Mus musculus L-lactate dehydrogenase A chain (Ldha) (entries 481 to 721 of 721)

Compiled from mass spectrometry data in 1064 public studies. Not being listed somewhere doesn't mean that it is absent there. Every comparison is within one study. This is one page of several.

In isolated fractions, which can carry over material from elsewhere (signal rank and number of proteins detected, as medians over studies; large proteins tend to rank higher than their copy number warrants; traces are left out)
* small intestinal epithelial cells, membranes | rank 180 of 6400 (1 study)
* primary neurons, culture medium | rank 51 of 470 (1 study)
* tail tendon, soluble fraction | rank 120 of 2600 (1 study)
* MIN6 cells, culture medium | rank 80 of 1100 (1 study)
* hippocampus, senile plaques | rank 39 of 250 (1 study)
* skeletal muscle, integral membranes | rank 86 of 1100 (1 study)
* C2C12 cells, extracellular vesicles | rank 62 of 540 (1 study)
* Melan-A cells, extracellular vesicles | rank 78 of 830 (1 study)
* synaptosomes | rank 130 of 2300 (2 studies, 120 to 140)
* hippocampus, synaptosomes | rank 170 of 3900 (6 studies, 50 to 280)
* dermal microvascular endothelial cells, extracellular vesicles | rank 160 of 3300 (1 study)
* bone marrow, membranes | rank 260 of 8500 (1 study)
* 67NR cells, extracellular vesicles | rank 65 of 510 (1 study)
* brain, synaptoneurosomes | rank 190 of 4300 (1 study)
* 4T1 cells, microvesicles | rank 64 of 460 (1 study)
* brain endothelial cells, extracellular vesicles | rank 210 of 4900 (1 study)
* 4T1 cells, extracellular vesicles | rank 100 of 1100 (1 study)
* frontal cortex, synaptosomes | rank 170 of 3000 (1 study)
* cerebral cortex, synaptoneurosomes | rank 240 of 5500 (2 studies, 180 to 300)
* heart, membranes | rank 200 of 3800 (2 studies, 180 to 220)
* RAW264.7 cells, extracellular vesicles | rank 100 of 930 (1 study)
* brain, extracellular vesicles | rank 140 of 1700 (4 studies, 74 to 200)
* MC3T3-E1 cells, matrix vesicles | rank 140 of 1600 (1 study)
* heart left ventricle, soluble fraction | rank 220 of 3800 (1 study)
* brain, synaptosomes | rank 150 of 1800 (1 study)
* striatum, synaptic mitochondria | rank 120 of 1000 (1 study)
* hippocampus, FACS-sorted mossy fiber synaptosomes | rank 180 of 2400 (1 study)
* striatum, extracellular vesicles | rank 110 of 790 (1 study)
* tail tendon, high salt/SDS extract | rank 130 of 1100 (1 study)
* triceps brachii muscle, myofibrillar fraction | rank 87 of 460 (1 study)
* brain, mitochondria | rank 200 of 2400 (3 studies, 200 to 250)
* kidney, ribosomes | rank 75 of 310 (1 study)
* liver, post-nuclear supernatant | rank 260 of 3800 (1 study)
* K7M2 cells, extracellular vesicles | rank 110 of 700 (1 study)
* liver, extracellular vesicles | rank 160 of 1400 (1 study)
* B16-F10 cells, extracellular vesicles | rank 170 of 1400 (2 studies, 140 to 200)
* GT1-7 cells, light organelle pellet | rank 280 of 3500 (1 study)
* MIN6 cells, extracellular vesicles | rank 150 of 1100 (1 study)
* placenta, extracellular vesicles | rank 170 of 1200 (1 study)
* Engelbreth-Holm-Swarm sarcoma, extracellular matrix | rank 200 of 1600 (1 study)
* kidney, extracted fraction | rank 240 of 2300 (1 study)
* MC3T3-E1 osteoblasts, extracellular vesicles | rank 140 of 650 (1 study)
* iKras PDAC cells, RNA-bound proteins (OOPS interface) | rank 280 of 2600 (1 study)
* reprogrammed hepatocytes, culture medium | rank 220 of 1700 (1 study)
* striatum, crude synaptosomes | rank 160 of 830 (1 study)
* lung, soluble fraction | rank 240 of 1900 (1 study)
* feces, extracellular proteins (Mus musculus with microbial community) | rank 110 of 370 (1 study)
* hepatic stellate cells, membranes | rank 340 of 3900 (1 study)
* RAW264.7 cells, exosomes | rank 160 of 790 (1 study)
* GT1-7 cells, mitochondria | rank 340 of 3400 (1 study)
* small intestine, extracellular vesicles | rank 180 of 900 (1 study)
* sciatic nerve, myelin | rank 190 of 1000 (1 study)
* inferior colliculus, synaptosome-enriched P2 fraction | rank 420 of 4700 (1 study)
* epiblast stem cells, chromatin | rank 390 of 4000 (1 study)
* C2C12 cells, nucleus | rank 480 of 5800 (1 study)
* embryonic stem cells, nucleus | rank 470 of 5400 (2 studies, 20 to 920)
* forebrain, integral membranes | rank 280 of 1900 (1 study)
* brown adipose tissue, mitochondria | rank 230 of 1200 (3 studies, 190 to 800)
* striatum, synaptic membranes | rank 340 of 2700 (2 studies, 260 to 430)
* liver, mitochondria | rank 320 of 2300 (4 studies, 95 to 460)
* testis, 80S ribosomes | rank 250 of 1400 (1 study)
* dental epithelium, nucleus | rank 300 of 2000 (1 study)
* neocortex, 80S ribosomes | rank 330 of 2200 (1 study)
* B16-F10 cells, protein aggregates | rank 260 of 1400 (1 study)
* primary hepatocytes, insoluble fraction | rank 330 of 2200 (1 study)
* blood serum, depleted of abundant proteins | rank 290 of 1700 (2 studies, 210 to 380)
* heart, mitochondria | rank 270 of 1400 (5 studies, 170 to 370)
* blood serum, HDL | rank 180 of 610 (1 study)
* B16-F1R2 cells, extracellular vesicles | rank 290 of 1500 (1 study)
* embryonic fibroblasts, cell surface | rank 230 of 970 (2 studies, 160 to 310)
* urinary bladder, integral membranes | rank 330 of 1800 (1 study)
* lung, insoluble fraction | rank 360 of 2000 (1 study)
* blood plasma, extracellular vesicles | rank 330 of 1700 (2 studies, 140 to 520)
* lung, integral membranes | rank 380 of 2200 (1 study)
* B16-F1 cells, extracellular vesicles | rank 330 of 1500 (1 study)
* embryonic stem cells, acid-extracted histones | rank 310 of 1200 (1 study)
* lung, nuclear extract | rank 770 of 7400 (1 study)
* heart, decellularized extracellular matrix | rank 460 of 2600 (1 study)
* brain, membranes | rank 550 of 3700 (4 studies, 96 to 1200)
* liver, nucleus | rank 490 of 2800 (1 study)
* RAW264.7 cells, phagosomes | rank 510 of 2800 (1 study)
* lung, extracellular vesicles | rank 500 of 2600 (1 study)
* cerebellum, synaptic membranes | rank 540 of 3000 (1 study)
* spleen, integral membranes | rank 480 of 2200 (1 study)
* spinal cord, insoluble fraction | rank 640 of 3800 (1 study)
* cerebral cortex, synaptic fraction | rank 430 of 1700 (1 study)
* intestine, integral membranes | rank 480 of 1900 (1 study)
* neocortex, polysomes | rank 480 of 2000 (1 study)
* liver, nuclear extract | rank 910 of 6500 (1 study)
* brain and spinal cord, myelin | rank 750 of 4400 (1 study)
* embryonic stem cells, nuclear extract | rank 660 of 3200 (2 studies, 270 to 1100)
* prefrontal cortex, synaptic membranes | rank 640 of 3100 (1 study)
* adipocytes, extracellular vesicles | rank 520 of 1800 (1 study)
* early differentiated embryonic stem cells, chromatin | rank 800 of 4200 (1 study)
* brown adipocytes, mitochondria | rank 740 of 3200 (1 study)
* embryonic stem cells, chromatin | rank 790 of 3400 (3 studies, 540 to 980)
* embryonic stem cells, mitotic chromosomes | rank 790 of 3100 (1 study)
* brain, nucleus | rank 790 of 3100 (1 study)
* hippocampus, synaptic membranes | rank 840 of 2900 (1 study)
* kidney, nuclear extract | rank 1300 of 7200 (1 study)
* J774 macrophages, light membranes | rank 880 of 3100 (1 study)

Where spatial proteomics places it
* cytosol | E14TG2a cells, RAW264.7 cells

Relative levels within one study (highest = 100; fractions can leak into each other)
* skeletal muscle 100, spleen 23, liver 23, telencephalon 22, down to lung 12
* liver 100, kidney 67, brain 46
* intestinal villus 100, intestinal smooth muscle 40, intestinal crypt (Paneth cell-enriched) 38
* thymus 100, spleen 81, lung 45, kidney 33
* 4-cell embryo 100, late 2-cell embryo 90, 8-cell embryo 87, morula 82, down to blastocyst 31
* cultured microglia 100, BV-2 cells 72, microglia 32
* liver 100, kidney 83, brain 57
* skeletal muscle 100, heart 19, gonadal adipose tissue 13, subcutaneous white adipose tissue 13, down to lung 5
* paw skin 100, sciatic nerve 84, dorsal root ganglion 37, dorsal spinal cord 35
* fractions of neural stem cells: cytosol 100, whole 53, nucleus 7
* fractions of 4T1 cells: large extracellular vesicles 100, 2800 g pellet 96, motile vesicles 75, blebbisomes 56, down to small extracellular vesicles 39

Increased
* 3T3-L1 adipocytes differentiated in culture; Lactobacillus reuteri lysate vs untreated, day 2 of differentiation: 1.6× (n=4)
* adipocyte-derived extracellular vesicles from epididymal white adipose tissue of male C57BL/6J mice, isolated by size-exclusion chromatography; obese vs lean mice, SEC-isolated AdEVs: 2.5× (n=4)
* aorta segments of adult male Apoe-/- mice; angiotensin II infusion vs saline: 2× (n=48)
* aorta segments of adult male Ldlr-/- mice; angiotensin II infusion vs saline: 1.5× (n=48)
* primary B cells from mouse lymph nodes; activated vs naive: 1.7× (n=3)
* splenic CD23+ B cells from mice, purified and stimulated in vitro; TLR9 ligand added vs none, in wild-type B cells stimulated with anti-IgM and anti-CD40: 1.8× (n=4)
* splenic CD23+ B cells from mice, purified and stimulated in vitro; TLR9 ligand added vs none, in Rock1 knockout B cells stimulated with anti-IgM and anti-CD40: 2× (n=4)
* B cells purified from lymph nodes of adult C57BL/6 mice; anti-CD40 + IL-4 (40 h) vs naive: 2.4× (n=3)
* B cells purified from lymph nodes of adult C57BL/6 mice; anti-IgM (40 h) vs naive: 2.7× (n=3)
* B cells purified from lymph nodes of adult C57BL/6 mice; anti-IgM + anti-CD40 (40 h) vs naive: 4.3× (n=3)
* B cells purified from lymph nodes of adult C57BL/6 mice; anti-IgM + anti-CD40 + IL-4 (40 h) vs naive: 3.8× (n=3)
* B cells purified from lymph nodes of adult C57BL/6 mice; anti-IgM + IL-4 (40 h) vs naive: 3.1× (n=3)
* blood plasma of C57BL/6J wild-type mice; Candida albicans infection vs naive, in wild-type mice: 5.1× (n=6)
* blood plasma of 8-week-old C57BL/6J wild-type mice; yeast infection (72 h) vs naive, in wild-type mice: 5.1× (n=6)
* blood plasma of C57BL/6 (Black) mice; 5 days after Trypanosoma brucei brucei infection vs before infection, in control Black mice: 2.8× (n=4)
* blood plasma of haptoglobin-knockout mice; 5 days after Trypanosoma brucei brucei infection vs before infection, in haptoglobin-knockout mice: 3× (n=4)
* serum of adult male DBA/2 mice; malaria-associated ARDS at 7 days post-infection vs uninfected control: 17× (n=4)
* serum of adult male DBA/2 mice; malaria-associated ARDS at 9 days post-infection vs uninfected control: 16× (n=4)
* TCA/acetone-precipitated serum of adult male DBA/2 mice; malaria-associated ARDS at 7 days post-infection vs uninfected control: 19× (n=4)
* TCA/acetone-precipitated serum of adult male DBA/2 mice; malaria-associated ARDS at 9 days post-infection vs uninfected control: 14× (n=4)
* crude mitochondrial fraction from brown adipose tissue of adult mice; cold (6 °C) for 3 days vs thermoneutrality (30 °C): 1.7× (n=3)
* crude mitochondrial fraction from brown adipose tissue of adult mice; cold (6 °C) for 7 days vs thermoneutrality (30 °C): 3.4× (n=3)
* mouse embryonic stem cells (E14TG2a) differentiated towards epiblast-like cells; 48 h of epiblast-like cell induction vs untreated: 2.2× (n=4)
* mouse embryonic stem cells (E14TG2a) differentiated towards epiblast-like cells; 72 h of epiblast-like cell induction vs untreated: 2.5× (n=4)
* mouse E14Tg2a embryonic stem cells; serum/LIF steady state vs 2iL ground state: 2× (n=3)
* mouse E14Tg2a embryonic stem cells; 2iL to serum/LIF for 3 days vs 2iL: 2× (n=3)
* mouse E14Tg2a embryonic stem cells; 2iL to serum/LIF for 7 days vs 2iL: 1.8× (n=3)
* mouse E14Tg2a embryonic stem cells; CHIR99021 only (PD0325901 withdrawn) for 3 days vs 2iL: 2× (n=3)
* mouse E14Tg2a embryonic stem cells; PD0325901 only (CHIR99021 withdrawn) for 3 days vs 2iL: 1.5× (n=3)
* mouse E14 embryonic stem cells cultured without feeders; hypoxia (2% O2, 48 h) vs normoxia (20% O2): 2.2× (n=2)
* mouse E14 embryonic stem cells cultured without feeders; hypoxia (2% O2, 7 days) vs normoxia (20% O2): 2× (n=2)
* mouse CCE embryonic stem cells; wild-type LSD1 rescue vs Lsd1 knockout: 1.9× (n=4)
* mouse CCE embryonic stem cells; catalytic-mutant LSD1 (A540E/K662A) rescue vs Lsd1 knockout: 2× (n=4)
* epiblast-like cells differentiated for 48 h from mouse J1 embryonic stem cells vs naive mouse J1 embryonic stem cells cultured in 2i/LIF; epiblast-like cells (48 h differentiation) vs naive embryonic stem cells, both wild type: 1.6× (n=3)
* faeces of mice; 2'-fucosyllactose supplementation vs none, both on a high-fat diet: 5.3× (n=9)
* heart tissue of mice; heterozygous Chchd10 mutant knock-in vs wild type: 1.3× (n=4)
* mini-gut organoids grown from mouse Lgr5+ intestinal stem cells in Matrigel; differentiated enterocyte-like state (Wnt inhibition with IWP-2) vs crypt-like state (Wnt stimulation with CHIR99021): 1.7× (n=3)
* culture medium of mini-gut organoids grown from mouse Lgr5+ intestinal stem cells; differentiated enterocyte-like state (Wnt inhibition with IWP-2) vs crypt-like state (Wnt stimulation with CHIR99021): 2.1× (n=2)
* mini-gut organoids grown in Matrigel from mouse Lgr5+ intestinal stem cells; differentiated (Wnt inhibition, IWP-2) vs crypt-like (Wnt stimulation, CHIR99021): 1.7× (n=3)
* kidney of C57BL/6J mice; 4 weeks vs 1 week of age: 1.7× (n=10)
* liver of C57BL/6N-background mice; Apc/Smad4 intestinal cancer cachexia vs wild-type littermates, females: 2.2× (n=2)
* liver of C57BL/6N-background mice; Apc/Smad4 intestinal cancer cachexia vs wild-type littermates, males: 1.8× (n=2)
* liver of BALB/c nude mice; SEKI melanoma xenograft cachexia vs tumour-free controls, females: 1.3× (n=2)
* ultrapure mitochondria isolated from liver of adult male C57BL/6N mice on a high-fat diet vs ultrapure mitochondria isolated from liver of adult male C57BL/6N mice on a chow diet; high-fat diet vs chow diet, both vehicle-treated: 1.6× (n=3)
* liver of adult male CD2F1 mice; C26 tumour-bearing cachexia vs PBS control, both vehicle-treated: 1.6× (n=4)
* lung tissue of mice; bleomycin vs saline, in Vcan heterozygous mice: 1.7× (n=3)
* quiescent primary lung fibroblasts from mice, grown to confluence in culture; 450 mOsm/l medium vs 350 mOsm/l control, both at 37 °C: 1.4× (n=2)
* mouse macrophages in culture; Neisseria OMVs (50 µg/mL, 24 h) vs PBS: 1.5× (n=3)
* cultured primary mouse mast cells; IgE, IL-4 and IL-33 vs untreated: 1.7× (n=4)
* oocyte-like cells (mini-oocytes) induced in culture from mouse embryonic stem cells vs fully grown oocytes collected from ovaries of mice; 8F mini-oocytes (day 21) vs in vivo fully grown oocytes: 4.3× (n=3)
* NIH3T3 mouse fibroblast stable clones expressing human Erk1; Erk1 R84S vs wild-type Erk1, day 3: 1.6× (n=3)
* oocytes isolated from mouse ovaries; postnatal day 15 vs day 10: 1.7× (n=6)
* pancreatic islets of female mice; beta-cell Vps41 knockout vs floxed control: 2× (n=3)
* phagosomes isolated from RAW264.7 mouse macrophages; IFN-γ activation vs resting: 4.5× (n=3)
* right ventricle of adult mice; chronic hypoxia vs standard chow diet (normoxia): 1.6× (n=4)
* subcutaneous white adipose tissue of male C57BL/6J mice; cold (5 °C) vs thermoneutral (30 °C), 3 weeks: 1.5× (n=5)

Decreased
* blastocysts from C57BL/6J female x PWK/PhJ male mice, cultured in vitro from 8-cell embryos vs full-grown oocytes of C57BL/6J female mice; blastocyst vs full-grown oocyte: 18× (n=2)
* C2C12 mouse myoblast cells; Zbed6 knockout vs wild type: 1.5×
* primary CD4+ T cells from mice transduced with an empty vector; CD3/CD28 activation for 24 h vs non-stimulated, empty vector: 1.5× (n=4)
* primary CD4+ T cells from mice transduced with an empty vector; CD3/CD28 activation for 48 h vs non-stimulated, empty vector: 1.9× (n=4)
* activated CD8+ T cells from mice; NAE1 knockout vs wild type: 1.6× (n=4)
* cochleae of male BALB/c mice vs cochleae of adult male BALB/c mice; neonatal vs normal-hearing adult: 2× (n=3)
* EpCAM+ colonic epithelial cells sorted from distal colon of C57BL/6 mice; wild-type C. rodentium-attached cells (6 dpi) vs uninfected: 3× (n=3)
* EpCAM+ colonic epithelial cells sorted from distal colon of C57BL/6 mice; CRM12 C. rodentium-attached cells (6 dpi) vs uninfected: 2.4× (n=3)
* EpCAM+ colonic epithelial cells sorted from distal colon of C57BL/6 mice; C. rodentium-attached vs non-attached cells, wild-type infection at 6 dpi: 1.4× (n=3)
* EpCAM+ colonic epithelial cells sorted from distal colon of C57BL/6 mice; C. rodentium-attached vs non-attached cells, CRM12 infection at 6 dpi: 1.3× (n=3)
* cultured mouse cells with mutant ZNG1 vs cultured mouse cells with wild-type ZNG1; ZNG1 mutant vs wild type, both with Beng50: 1.7× (n=4)
* cultured dorsal root ganglion explants of adult wild-type mice; oxaliplatin (50 uM, 48 h) vs vehicle: 1.6× (n=4)
* mouse embryonic fibroblasts and early iPSC colonies during reprogramming with Yamanaka factors; CYLD-deficient vs wild-type, day 3 of reprogramming: 2.4× (n=3)
* mouse embryonic fibroblasts and early iPSC colonies during reprogramming with Yamanaka factors; CYLD-deficient vs wild-type, day 4 of reprogramming: 3.8× (n=3)
* chromatin purified by SPACE from 46C mouse embryonic stem cells; 2i + LIF medium vs serum + LIF medium: 3.6× (n=2)
* 46C mouse embryonic stem cells; 2i + LIF medium vs serum + LIF medium: 1.9× (n=2)
* mouse CCE embryonic stem cells; Lsd1 knockout vs wild type: 1.7× (n=4)
* epididymal visceral white adipose tissue of mice; 8 weeks high-fat diet vs 8 weeks regular chow: 3× (n=5)
* epididymal visceral white adipose tissue of mice; 4 weeks high-fat diet then 4 weeks chow vs 8 weeks regular chow: 2× (n=5)
* faeces of mice; high-fat diet vs control diet: 3.6× (n=9)
* gastrocnemius muscle of adult male mice; COX10 knockout vs wild type: 3.2× (n=3)
* heart of young mice; cardiac-specific Cox10 knockout vs wild type: 1.4× (n=5)
* hearts of C57BL/6J mice; Ant1 knockout vs wild type: 1.7× (n=3)
* heart tissue of mice; Barth syndrome model vs wild type, both given solvent: 2.2× (n=3)
* intestinal epithelial cells isolated from the colon of mice; wild-type Citrobacter rodentium infection vs uninfected: 1.4× (n=2)
* Slc33a1 knockout KPK mouse lung cancer cells; Slc33a1 knockout with empty vector vs Slc33a1 cDNA add-back: 1.4× (n=3)
* liver of C57BL/6J mice; 4 weeks vs 1 week of age: 2.3× (n=10)
* livers of adult female mice after 24 h fasting; hepatocyte Tsc1 knockout vs wild type: 1.4× (n=4)
* liver of mice; liver-specific Lonp1 knockout vs wild type: 2× (n=3)
* mouse lung tumor-derived cells expressing Eml4-Alk variant 1; lorlatinib vs DMSO: 2× (n=4)
* matrix vesicles isolated from extracellular matrix of MC3T3-E1 mouse osteoblast cultures; day 21 vs day 7 of osteogenic differentiation: 1.4× (n=3)
* mouse MH22a hepatoma cells; tirapazamine-resistant subline (kept in 5 µM tirapazamine) vs parental line: 1.5× (n=3)
* mouse MIN6 pancreatic beta-cells; Tmed6 knockdown vs control: 4.5× (n=4)
* mouse NIH-3T3 fibroblasts; valinomycin vs vehicle: 1.5× (n=3)
* oocytes isolated from mouse ovaries; postnatal day 5 vs day 2: 1.7× (n=6)
* retinas of young adult C57BL/6J mice raised in the dark until P28 then in cyclic light; rd10 retinal degeneration vs wild type: 2.1× (n=6)
* in vitro cultured undifferentiated spermatogonia from mouse testis; retinoic acid (36 h) vs untreated: 1.4× (n=3)
* synaptic membrane fraction from striatum of mice; glutamatergic neuron-specific Fbxo7 knockout vs wild type: 1.6× (n=3)

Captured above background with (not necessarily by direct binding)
* streptavidin pull-downs of biotinylated proteins from BV-2 mouse microglia expressing TurboID alone vs streptavidin pull-downs of biotinylated proteins from untransduced BV-2 mouse microglia; TurboID-expressing cells vs untransduced cells, both with biotin and PBS: 2.1× (n=3)
* Strep-Tactin pull-downs from long-term expanded primary CD4+ T cells of C57BL/6 mice; CD6-Strep-tag pull-down vs untagged wild-type control, both treated 300 s with pervanadate: 4× (n=9)
* immunoprecipitates from lysed sciatic dorsal root ganglia of adult mice; AMPK-alpha pull-down vs normal IgG pull-down, after sham injury: 2× (n=2)
* anti-FLAG pull-downs from mouse embryonic fibroblasts; HDAC1-FLAG pull-down vs control pull-down: quantified only in HDAC1-FLAG (n=4)
* anti-GFP pull-downs from mouse fibroblasts expressing EGFP-tagged bait; EGFP-Fis1 pull-down vs EGFP-OMP25 pull-down: 3.4× (n=3)
* streptavidin pull-downs from mouse N2a cells stably expressing myc-APEX2-CCNF; APEX2-CCNF biotinylation with biotin-phenol vs without biotin-phenol: 2.1× (n=3)
* streptavidin pull-downs from mouse P19 cells expressing gamma1-COP-ultraID vs streptavidin pull-downs from mouse P19 cells expressing ultraID-Ago2; gamma1-COP-ultraID pull-down vs Ago2-ultraID pull-down, mock-treated: 2.6× (n=3)
* streptavidin pull-downs from mouse P19 cells expressing gamma2-COP-ultraID vs streptavidin pull-downs from mouse P19 cells expressing ultraID-Ago2; gamma2-COP-ultraID pull-down vs Ago2-ultraID pull-down, mock-treated: 5.5× (n=3)
* nucleic acid affinity pull-downs from lysates of mouse RAW 264.7 macrophages; poly(A:U) vs poly(U): 6.5× (n=4)

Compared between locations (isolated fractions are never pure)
* extracellular vesicles from mouse 4T1 breast cancer cells; MoVes vs small EVs: 2.2× higher (n=3)
* extracellular vesicles from mouse 4T1 breast cancer cells; MoVes vs large EVs: 1.5× lower (n=3)
* Mus musculus brain; pericentric heterochromatin vs whole nuclei, brain: quantified only in brain nuclei (n=3)
* Mus musculus; brain capillary fraction vs whole brain lysate: 5.8× lower (n=4)
* Mus musculus synaptic membranes; cerebellum vs hippocampus, males: 1.5× higher (n=4)
* Mus musculus; cerebellum vs frontal cortex: 1.5× lower (n=8)
* Mus musculus; GFP-positive interneurons vs GFP-negative cells, both from sham mice: 2.4× lower (n=6)
* Mus musculus; GFP-positive interneurons vs GFP-negative cells, both sham: 4.8× lower (n=6)
* FACS-sorted cells from mouse embryonic stem cell-derived gastruloids; RFP-positive vs reporter-negative cells: 2× higher (n=3)
* Mus musculus; heart vs skeletal muscle: 5.9× lower (n=4)
* laser-capture microdissected regions of mouse small intestine; crypt region (Paneth cell-enriched) vs villi: 2.5× lower (n=3)
* Mus musculus; kidney vs brain: 1.4× higher (n=2)
* Mus musculus nuclear extract; kidney vs liver, ZT4: 1.6× lower (n=3)
* Mus musculus; liver vs brain: 2.2× higher (n=2)
* Mus musculus liver; pericentric heterochromatin vs whole nuclei, liver: 46× lower (n=3)
* Mus musculus; liver vs brain: 1.7× higher (n=2)
* Mus musculus membranes; lung vs liver: 3.1× lower (n=3)
* Mus musculus nuclear extract; lung vs liver, ZT7: 1.5× higher (n=3)
* Mus musculus; mesangial cells vs endothelial cells: 2× lower (n=5)
* mouse neural stem cells; nucleus vs whole cell input: 7× lower (n=4)
* mouse neural stem cells; nucleus vs cytosol: 13× lower (n=4)
* Mus musculus; sorted mast cells vs total peritoneal exudate cells: 3.5× higher (n=6)
* Mus musculus; podocytes vs endothelial cells: 1.8× lower (n=5)

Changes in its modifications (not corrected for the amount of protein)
* K243 ubiquitylation (GlyGly on lysine) (P06151): tibialis anterior muscle of adult C57BL/6 mice electroporated with plasmid; MuRF1 overexpression vs empty vector control: 3.4× higher (n=4)